# Eif2s3y – Eukaryotic translation initiation factor 2 subunit 3, Y-linked in Rattus norvegicus

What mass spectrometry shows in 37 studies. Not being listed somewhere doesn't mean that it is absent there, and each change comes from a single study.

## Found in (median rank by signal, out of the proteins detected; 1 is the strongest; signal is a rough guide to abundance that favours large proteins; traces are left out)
prostate	no. 430 of 3900 (1 study)
NR8383 macrophages	no. 270 of 1300 (1 study)
PC12 cells	no. 460 of 3600 (1 study)
skin	no. 240 of 780 (1 study)
bone marrow mesenchymal stromal cells	no. 920 of 7300 (1 study)
liver microtissues	no. 400 of 880 (1 study)
neurointermediate lobe of pituitary	no. 1200 of 7000 (1 study)
frontal cortex	no. 1200 of 6700 (1 study)
NR8383 cells	no. 950 of 3700 (2 studies, 280 to 1600)
glomerulus	no. 1200 of 6200 (1 study)
heart	no. 1200 of 5500 (4 studies, 860 to 1500)
kidney tubules	no. 1300 of 5900 (1 study)
testis	no. 1300 of 3100 (3 studies, 1300 to 1500)
liver	no. 1400 of 3600 (8 studies, middle half 1200 to 1800)
submandibular gland	no. 2000 of 4700 (1 study)
spinal cord	no. 2500 of 6600 (3 studies, 1500 to 4400)
heart primordium	no. 2600 of 7200 (1 study)
kidney	no. 2900 of 7300 (3 studies, 1500 to 3300)
thymus	no. 2300 of 3800 (1 study)
R28 cells	no. 2500 of 4200 (1 study)
skeletal muscle	no. 2200 of 3400 (1 study)
primitive heart tube	no. 3500 of 7100 (1 study)
lung	no. 3900 of 7600 (2 studies, 2800 to 5100)
spermatids	no. 3000 of 4200 (1 study)
hippocampus	no. 5200 of 8500 (2 studies, 4400 to 6100)

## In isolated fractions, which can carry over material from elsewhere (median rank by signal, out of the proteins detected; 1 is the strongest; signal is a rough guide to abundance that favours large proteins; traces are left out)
spermatids, manchette	no. 430 of 1700 (1 study)
frontal cortex, synaptosomes	no. 1600 of 6700 (1 study)

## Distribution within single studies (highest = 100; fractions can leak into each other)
testis 100, skeletal muscle 35, lung 32, kidney 30

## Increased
membrane-enriched fraction of rat L6 myoblast cell line differentiated into myotubes | 7-day myotubes vs undifferentiated myoblasts | 1.4-fold (n=3)

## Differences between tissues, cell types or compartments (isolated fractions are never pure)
Rattus norvegicus | testis vs kidney | 3.5-fold higher (n=4)